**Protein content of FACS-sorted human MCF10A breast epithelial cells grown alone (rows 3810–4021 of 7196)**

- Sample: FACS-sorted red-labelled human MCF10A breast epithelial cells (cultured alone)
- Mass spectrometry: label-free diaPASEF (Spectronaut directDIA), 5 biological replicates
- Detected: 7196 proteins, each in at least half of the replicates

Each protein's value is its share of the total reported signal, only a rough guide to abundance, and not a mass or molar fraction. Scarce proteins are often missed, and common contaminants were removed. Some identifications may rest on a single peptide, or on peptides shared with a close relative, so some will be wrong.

| rank | gene | name | abundance (ppm) | found in |
| --- | --- | --- | --- | --- |
| 3810 | PPIP5K2 | Inositol hexakisphosphate and diphosphoinositol-pentakisphosphate kinase 2 | 26 | 5/5 |
| 3811 | RCN2 | Reticulocalbin-2 | 26 | 5/5 |
| 3812 | UBAC2 | Ubiquitin-associated domain-containing protein 2 | 26 | 5/5 |
| 3813 | CDK5 | Cyclin-dependent kinase 5 | 26 | 5/5 |
| 3814 | PRNP | Major prion protein | 26 | 5/5 |
| 3815 | EDEM3 | ER degradation-enhancing alpha-mannosidase-like protein 3 | 26 | 5/5 |
| 3816 | COG4 | Conserved oligomeric Golgi complex subunit 4 | 26 | 5/5 |
| 3817 | BCL9L | B-cell CLL/lymphoma 9-like protein | 26 | 5/5 |
| 3818 | EEF1AKMT4 | EEF1A lysine methyltransferase 4 | 26 | 5/5 |
| 3819 | QSOX2 | Sulfhydryl oxidase 2 | 26 | 5/5 |
| 3820 | RAB27B | Ras-related protein Rab-27B | 26 | 5/5 |
| 3821 | LIPA | Lysosomal acid lipase/cholesteryl ester hydrolase | 26 | 5/5 |
| 3822 | RPLP1 | Large ribosomal subunit protein P1 | 26 | 5/5 |
| 3823 | QTRT2 | Queuine tRNA-ribosyltransferase accessory subunit 2 | 26 | 5/5 |
| 3824 | TACSTD2 | Tumor-associated calcium signal transducer 2 | 26 | 5/5 |
| 3825 | WDR6 | tRNA (34-2'-O)-methyltransferase regulator WDR6 | 26 | 5/5 |
| 3826 | SLC12A4 | Solute carrier family 12 member 4 | 26 | 5/5 |
| 3827 | RCC1L | RCC1-like G exchanging factor-like protein | 26 | 5/5 |
| 3828 | PPP1R8 | Nuclear inhibitor of protein phosphatase 1 | 26 | 5/5 |
| 3829 | FHIT | Bis(5'-adenosyl)-triphosphatase | 26 | 5/5 |
| 3830 | MAD1L1 | Mitotic spindle assembly checkpoint protein MAD1 | 26 | 5/5 |
| 3831 | POU2F1 | POU domain, class 2, transcription factor 1 | 26 | 5/5 |
| 3832 | MPC1 | Mitochondrial pyruvate carrier 1 | 26 | 5/5 |
| 3833 | RPAP1 | RNA polymerase II-associated protein 1 | 26 | 5/5 |
| 3834 | ADA | Adenosine deaminase | 26 | 5/5 |
| 3835 | VPS28 | Vacuolar protein sorting-associated protein 28 homolog | 26 | 5/5 |
| 3836 | ASF1A | Histone chaperone ASF1A | 26 | 5/5 |
| 3837 | POLR2G | DNA-directed RNA polymerase II subunit RPB7 | 25 | 5/5 |
| 3838 | VPS11 | Vacuolar protein sorting-associated protein 11 homolog | 25 | 5/5 |
| 3839 | CAAP1 | Caspase activity and apoptosis inhibitor 1 | 25 | 5/5 |
| 3840 | PRODH | Proline dehydrogenase 1, mitochondrial | 25 | 4/5 |
| 3841 | SLC26A6 | Solute carrier family 26 member 6 | 25 | 5/5 |
| 3842 | POLR3E | DNA-directed RNA polymerase III subunit RPC5 | 25 | 5/5 |
| 3843 | ZNF609 | Zinc finger protein 609 | 25 | 5/5 |
| 3844 | TMEM126B | Complex I assembly factor TMEM126B, mitochondrial | 25 | 5/5 |
| 3845 | SRFBP1 | Serum response factor-binding protein 1 | 25 | 5/5 |
| 3846 | VANGL1 | Vang-like protein 1 | 25 | 5/5 |
| 3847 | MED1 | Mediator of RNA polymerase II transcription subunit 1 | 25 | 5/5 |
| 3848 | EPS8 | Epidermal growth factor receptor kinase substrate 8 | 25 | 5/5 |
| 3849 | USE1 | Vesicle transport protein USE1 | 25 | 5/5 |
| 3850 | AVL9 | Late secretory pathway protein AVL9 homolog | 25 | 5/5 |
| 3851 | VCPIP1 | Deubiquitinating protein VCPIP1 | 25 | 5/5 |
| 3852 | ZDHHC20 | Palmitoyltransferase ZDHHC20 | 25 | 5/5 |
| 3853 | COX6B1 | Cytochrome c oxidase subunit 6B1 | 25 | 5/5 |
| 3854 | LGMN | Legumain | 25 | 5/5 |
| 3855 | ARHGAP12 | Rho GTPase-activating protein 12 | 25 | 5/5 |
| 3856 | PPP6R1 | Serine/threonine-protein phosphatase 6 regulatory subunit 1 | 25 | 5/5 |
| 3857 | ZNF512 | Zinc finger protein 512 | 25 | 5/5 |
| 3858 | IFT27 | Intraflagellar transport protein 27 homolog | 25 | 5/5 |
| 3859 | ELOVL1 | Very long chain fatty acid elongase 1 | 25 | 5/5 |
| 3860 | STAG1 | Cohesin subunit SA-1 | 25 | 5/5 |
| 3861 | GOSR2 | Golgi SNAP receptor complex member 2 | 25 | 5/5 |
| 3862 | MIEF1 | Mitochondrial ribosome and complex I assembly factor AltMIEF1 | 25 | 5/5 |
| 3863 | FNBP4 | Formin-binding protein 4 | 25 | 5/5 |
| 3864 | FBXO2 | F-box only protein 2 | 25 | 5/5 |
| 3865 | HGH1 | Protein HGH1 homolog | 25 | 5/5 |
| 3866 | SLC6A6 | Sodium- and chloride-dependent taurine transporter | 25 | 5/5 |
| 3867 | LAMC1 | Laminin subunit gamma-1 | 25 | 5/5 |
| 3868 | ITGB6 | Integrin beta-6 | 25 | 5/5 |
| 3869 | LAMTOR2 | Ragulator complex protein LAMTOR2 | 25 | 5/5 |
| 3870 | CASP6 | Caspase-6 | 25 | 5/5 |
| 3871 | SNF8 | Vacuolar-sorting protein SNF8 | 25 | 5/5 |
| 3872 | CAP2 | Adenylyl cyclase-associated protein 2 | 25 | 5/5 |
| 3873 | MIDEAS | Mitotic deacetylase-associated SANT domain protein | 25 | 5/5 |
| 3874 | AMFR | E3 ubiquitin-protein ligase AMFR | 25 | 5/5 |
| 3875 | MAPK4 | Mitogen-activated protein kinase 4 | 25 | 4/5 |
| 3876 | NUCKS1 | Nuclear ubiquitous casein and cyclin-dependent kinase substrate 1 | 25 | 5/5 |
| 3877 | ERI1 | 3'-5' exoribonuclease 1 | 25 | 5/5 |
| 3878 | SH3GLB2 | Endophilin-B2 | 25 | 5/5 |
| 3879 | IREB2 | Iron-responsive element-binding protein 2 | 25 | 5/5 |
| 3880 | RBBP6 | E3 ubiquitin-protein ligase RBBP6 | 25 | 5/5 |
| 3881 | MUC16 | Mucin-16 | 25 | 5/5 |
| 3882 | GPRC5C | G-protein coupled receptor family C group 5 member C | 25 | 5/5 |
| 3883 | RIPK2 | Receptor-interacting serine/threonine-protein kinase 2 | 25 | 5/5 |
| 3884 | XRCC1 | DNA repair protein XRCC1 | 25 | 5/5 |
| 3885 | OARD1 | ADP-ribose glycohydrolase OARD1 | 25 | 5/5 |
| 3886 | PTPN14 | Tyrosine-protein phosphatase non-receptor type 14 | 25 | 5/5 |
| 3887 | ZC3HAV1L | Zinc finger CCCH-type antiviral protein 1-like | 25 | 5/5 |
| 3888 | TOE1 | Target of EGR1 protein 1 | 25 | 5/5 |
| 3889 | STK4 | Serine/threonine-protein kinase 4 | 25 | 5/5 |
| 3890 | MRPL49 | Large ribosomal subunit protein mL49 | 25 | 5/5 |
| 3891 | RABEP2 | Rab GTPase-binding effector protein 2 | 25 | 5/5 |
| 3892 | PRPSAP1 | Phosphoribosyl pyrophosphate synthase-associated protein 1 | 25 | 5/5 |
| 3893 | NCOA3 | Nuclear receptor coactivator 3 | 25 | 5/5 |
| 3894 | STAP2 | Signal-transducing adaptor protein 2 | 25 | 5/5 |
| 3895 | TTI2 | TELO2-interacting protein 2 | 25 | 5/5 |
| 3896 | MCEE | Methylmalonyl-CoA epimerase, mitochondrial | 25 | 5/5 |
| 3897 | MTMR6 | Phosphatidylinositol-3,5-bisphosphate 3-phosphatase MTMR6 | 25 | 5/5 |
| 3898 | PI4K2A | Phosphatidylinositol 4-kinase type 2-alpha | 25 | 5/5 |
| 3899 | SLC30A5 | Proton-coupled zinc antiporter SLC30A5 | 25 | 5/5 |
| 3900 | DNAJB4 | DnaJ homolog subfamily B member 4 | 25 | 5/5 |
| 3901 | UBXN4 | UBX domain-containing protein 4 | 25 | 5/5 |
| 3902 | TMEM258 | Dolichyl-diphosphooligosaccharide--protein glycosyltransferase subunit TMEM258 | 25 | 5/5 |
| 3903 | GET1 | Guided entry of tail-anchored proteins factor 1 | 25 | 5/5 |
| 3904 | PPP3CB | Serine/threonine-protein phosphatase 2B catalytic subunit beta isoform | 25 | 5/5 |
| 3905 | STAM2 | Signal transducing adapter molecule 2 | 25 | 5/5 |
| 3906 | SMAD3 | Mothers against decapentaplegic homolog 3 | 25 | 5/5 |
| 3907 | LRRC8A | Volume-regulated anion channel subunit LRRC8A | 25 | 5/5 |
| 3908 | KCTD3 | BTB/POZ domain-containing protein KCTD3 | 25 | 5/5 |
| 3909 | BOD1L1 | Biorientation of chromosomes in cell division protein 1-like 1 | 25 | 5/5 |
| 3910 | GTF3C2 | General transcription factor 3C polypeptide 2 | 25 | 5/5 |
| 3911 | DHX29 | ATP-dependent RNA helicase DHX29 | 25 | 5/5 |
| 3912 | FCHO2 | F-BAR domain only protein 2 | 25 | 5/5 |
| 3913 | WIPI2 | WD repeat domain phosphoinositide-interacting protein 2 | 25 | 5/5 |
| 3914 | KHDC4 | KH homology domain-containing protein 4 | 25 | 5/5 |
| 3915 | WDR41 | WD repeat-containing protein 41 | 24 | 5/5 |
| 3916 | STRN4 | Striatin-4 | 24 | 5/5 |
| 3917 | COG1 | Conserved oligomeric Golgi complex subunit 1 | 24 | 5/5 |
| 3918 | CHCHD1 | Small ribosomal subunit protein mS37 | 24 | 5/5 |
| 3919 | PAAF1 | Proteasomal ATPase-associated factor 1 | 24 | 5/5 |
| 3920 | UXS1 | UDP-glucuronic acid decarboxylase 1 | 24 | 5/5 |
| 3921 | MED17 | Mediator of RNA polymerase II transcription subunit 17 | 24 | 5/5 |
| 3922 | SMG8 | Nonsense-mediated mRNA decay factor SMG8 | 24 | 5/5 |
| 3923 | FARP1 | FERM, ARHGEF and pleckstrin domain-containing protein 1 | 24 | 5/5 |
| 3924 | GOLIM4 | Golgi integral membrane protein 4 | 24 | 5/5 |
| 3925 | CSNK1E | Casein kinase I isoform epsilon | 24 | 5/5 |
| 3926 | MTARC1 | Mitochondrial amidoxime-reducing component 1 | 24 | 5/5 |
| 3927 | CHI3L1 | Chitinase-3-like protein 1 | 24 | 4/5 |
| 3928 | SHOC2 | Leucine-rich repeat protein SHOC-2 | 24 | 5/5 |
| 3929 | TRIP13 | Pachytene checkpoint protein 2 homolog | 24 | 5/5 |
| 3930 | STX12 | Syntaxin-12 | 24 | 5/5 |
| 3931 | STX5 | Syntaxin-5 | 24 | 5/5 |
| 3932 | RHOT1 | Mitochondrial Rho GTPase 1 | 24 | 5/5 |
| 3933 | SAAL1 | Protein SAAL1 | 24 | 5/5 |
| 3934 | FAM177A1 | Protein FAM177A1 | 24 | 5/5 |
| 3935 | EXOC5 | Exocyst complex component 5 | 24 | 5/5 |
| 3936 | TMEM35B | Transmembrane protein 35B | 24 | 5/5 |
| 3937 | GTF3C1 | General transcription factor 3C polypeptide 1 | 24 | 5/5 |
| 3938 | GTF2A2 | Transcription initiation factor IIA subunit 2 | 24 | 5/5 |
| 3939 | ERCC6L | DNA excision repair protein ERCC-6-like | 24 | 5/5 |
| 3940 | ITGB8 | Integrin beta-8 | 24 | 5/5 |
| 3941 | EHBP1L1 | EH domain-binding protein 1-like protein 1 | 24 | 5/5 |
| 3942 | HELZ | Probable helicase with zinc finger domain | 24 | 5/5 |
| 3943 | KIF21A | Kinesin-like protein KIF21A | 24 | 5/5 |
| 3944 | C2CD5 | C2 domain-containing protein 5 | 24 | 5/5 |
| 3945 | MTERF4 | Transcription termination factor 4, mitochondrial | 24 | 5/5 |
| 3946 | SELENOH | Selenoprotein H | 24 | 5/5 |
| 3947 | PHKA1 | Phosphorylase b kinase regulatory subunit alpha, skeletal muscle isoform | 24 | 5/5 |
| 3948 | PDP1 | [Pyruvate dehydrogenase [acetyl-transferring]]-phosphatase 1, mitochondrial | 24 | 5/5 |
| 3949 | USP19 | Ubiquitin carboxyl-terminal hydrolase 19 | 24 | 5/5 |
| 3950 | TRAF2 | TNF receptor-associated factor 2 | 24 | 5/5 |
| 3951 | OSTM1 | Osteopetrosis-associated transmembrane protein 1 | 24 | 5/5 |
| 3952 | CYBC1 | Cytochrome b-245 chaperone 1 | 24 | 5/5 |
| 3953 | MPP1 | 55 kDa erythrocyte membrane protein | 24 | 5/5 |
| 3954 | PTCD2 | Pentatricopeptide repeat-containing protein 2, mitochondrial | 24 | 5/5 |
| 3955 | GIT2 | ARF GTPase-activating protein GIT2 | 24 | 5/5 |
| 3956 | HIP1 | Huntingtin-interacting protein 1 | 24 | 5/5 |
| 3957 | KIF14 | Kinesin-like protein KIF14 | 24 | 5/5 |
| 3958 | LAMC2 | Laminin subunit gamma-2 | 24 | 5/5 |
| 3959 | CCDC90B | Coiled-coil domain-containing protein 90B, mitochondrial | 24 | 5/5 |
| 3960 | ADAP1 | Arf-GAP with dual PH domain-containing protein 1 | 24 | 5/5 |
| 3961 | CTTNBP2NL | CTTNBP2 N-terminal-like protein | 24 | 5/5 |
| 3962 | DCTN5 | Dynactin subunit 5 | 24 | 5/5 |
| 3963 | TRAPPC8 | Trafficking protein particle complex subunit 8 | 24 | 5/5 |
| 3964 | ATL2 | Atlastin-2 | 24 | 5/5 |
| 3965 | CCDC9 | Coiled-coil domain-containing protein 9 | 24 | 5/5 |
| 3966 | NME7 | Nucleoside diphosphate kinase homolog 7 | 24 | 5/5 |
| 3967 | LSM2 | U6 snRNA-associated Sm-like protein LSm2 | 24 | 5/5 |
| 3968 | CERT1 | Ceramide transfer protein | 24 | 5/5 |
| 3969 | DCAF7 | DDB1- and CUL4-associated factor 7 | 24 | 5/5 |
| 3970 | AMMECR1 | Nuclear protein AMMECR1 | 24 | 5/5 |
| 3971 | UNG | Uracil-DNA glycosylase | 24 | 5/5 |
| 3972 | TTN | Titin | 24 | 5/5 |
| 3973 | METTL3 | N(6)-adenosine-methyltransferase catalytic subunit METTL3 | 24 | 5/5 |
| 3974 | TMEM177 | Transmembrane protein 177 | 24 | 5/5 |
| 3975 | OSGEPL1 | tRNA N6-adenosine threonylcarbamoyltransferase, mitochondrial | 24 | 5/5 |
| 3976 | PRSS21 | Testisin | 24 | 5/5 |
| 3977 | VPS33A | Vacuolar protein sorting-associated protein 33A | 24 | 5/5 |
| 3978 | PLEK2 | Pleckstrin-2 | 24 | 5/5 |
| 3979 | ARHGEF5 | Rho guanine nucleotide exchange factor 5 | 24 | 5/5 |
| 3980 | ITCH | E3 ubiquitin-protein ligase Itchy homolog | 24 | 5/5 |
| 3981 | TRAPPC6B | Trafficking protein particle complex subunit 6B | 23 | 5/5 |
| 3982 | SNX7 | Sorting nexin-7 | 23 | 5/5 |
| 3983 | CPNE2 | Copine-2 | 23 | 5/5 |
| 3984 | MAP4K5 | Mitogen-activated protein kinase kinase kinase kinase 5 | 23 | 5/5 |
| 3985 | ACTR1A | Alpha-centractin | 23 | 5/5 |
| 3986 | BAG1 | BAG family molecular chaperone regulator 1 | 23 | 5/5 |
| 3987 | ABL2 | Tyrosine-protein kinase ABL2 | 23 | 5/5 |
| 3988 | AGPAT1 | 1-acyl-sn-glycerol-3-phosphate acyltransferase alpha | 23 | 5/5 |
| 3989 | TOLLIP | Toll-interacting protein | 23 | 5/5 |
| 3990 | ENDOG | Endonuclease G, mitochondrial | 23 | 5/5 |
| 3991 | AKT1 | RAC-alpha serine/threonine-protein kinase | 23 | 5/5 |
| 3992 | ANO6 | Anoctamin-6 | 23 | 5/5 |
| 3993 | GOLPH3 | Golgi phosphoprotein 3 | 23 | 5/5 |
| 3994 | NOA1 | Nitric oxide-associated protein 1 | 23 | 5/5 |
| 3995 | DPH5 | Diphthine methyl ester synthase | 23 | 5/5 |
| 3996 | WAPL | Wings apart-like protein homolog | 23 | 5/5 |
| 3997 | MDC1 | Mediator of DNA damage checkpoint protein 1 | 23 | 5/5 |
| 3998 | TRAPPC9 | Trafficking protein particle complex subunit 9 | 23 | 5/5 |
| 3999 | FAM169A | Soluble lamin-associated protein of 75 kDa | 23 | 5/5 |
| 4000 | ATRX | Transcriptional regulator ATRX | 23 | 5/5 |
| 4001 | METTL16 | RNA N(6)-adenosine-methyltransferase METTL16 | 23 | 5/5 |
| 4002 | TPBG | Trophoblast glycoprotein | 23 | 5/5 |
| 4003 | NUDT16 | U8 snoRNA-decapping enzyme | 23 | 5/5 |
| 4004 | NOL12 | Nucleolar protein 12 | 23 | 5/5 |
| 4005 | SLC35A4 | SLC35A4 upstream open reading frame protein | 23 | 5/5 |
| 4006 | IFI35 | Interferon-induced 35 kDa protein | 23 | 5/5 |
| 4007 | KANK1 | KN motif and ankyrin repeat domain-containing protein 1 | 23 | 5/5 |
| 4008 | FARS2 | Phenylalanine--tRNA ligase, mitochondrial | 23 | 5/5 |
| 4009 | PHPT1 | 14 kDa phosphohistidine phosphatase | 23 | 5/5 |
| 4010 | ANKZF1 | tRNA endonuclease ANKZF1 | 23 | 5/5 |
| 4011 | HECTD3 | E3 ubiquitin-protein ligase HECTD3 | 23 | 5/5 |
| 4012 | PIN1 | Peptidyl-prolyl cis-trans isomerase NIMA-interacting 1 | 23 | 5/5 |
| 4013 | NFU1 | NFU1 iron-sulfur cluster scaffold homolog, mitochondrial | 23 | 5/5 |
| 4014 | EED | Polycomb protein EED | 23 | 5/5 |
| 4015 | TRIM56 | E3 ubiquitin-protein ligase TRIM56 | 23 | 5/5 |
| 4016 | UACA | Uveal autoantigen with coiled-coil domains and ankyrin repeats | 23 | 5/5 |
| 4017 | FAM114A1 | Protein NOXP20 | 23 | 5/5 |
| 4018 | GPALPP1 | GPALPP motifs-containing protein 1 | 23 | 5/5 |
| 4019 | AGRN | Agrin | 23 | 5/5 |
| 4020 | TPX2 | Targeting protein for Xklp2 | 23 | 5/5 |
| 4021 | PDE4D | 3',5'-cyclic-AMP phosphodiesterase 4D | 23 | 5/5 |